**Hydrophilic metabolites in left ventricle from men with dilated cardiomyopathy and male donor controls**

Left ventricular myocardium was collected from men receiving a heart transplant for dilated cardiomyopathy and from normal donor hearts that were procured but not used. Samples were frozen in the operating theatre, and polar metabolites were measured by targeted LC-MS/MS with negative ionisation. Dilated cardiomyopathy is a non-ischaemic heart failure marked by a thin-walled, enlarged and weakly contracting left ventricle.

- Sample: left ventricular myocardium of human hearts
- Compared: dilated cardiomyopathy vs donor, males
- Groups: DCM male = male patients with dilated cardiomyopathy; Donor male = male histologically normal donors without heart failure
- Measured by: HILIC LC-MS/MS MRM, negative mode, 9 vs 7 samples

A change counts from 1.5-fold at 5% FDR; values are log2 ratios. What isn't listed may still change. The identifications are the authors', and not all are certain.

Of 63 compounds tested, 4 were higher and 1 lower in “DCM male” than in “Donor male”.

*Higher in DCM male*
4-Hydroxyphenylacetic acid: +2.7; Uridine: +1.9; Biotin: +1.9; N-Carbamoylaspartic acid: +1.1.

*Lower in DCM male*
Riboflavin 5'-phosphate: -2.1.

4-Hydroxyphenylacetic acid shows the largest rise. It is largely a product of gut bacterial metabolism of aromatic amino acids, so it likely reflects circulating rather than cardiac production. Uridine, N-carbamoylaspartic acid and biotin are also higher, while flavin mononucleotide is lower. The controls are organ donors rather than medicated heart-failure patients, which may influence diet- and drug-related compounds.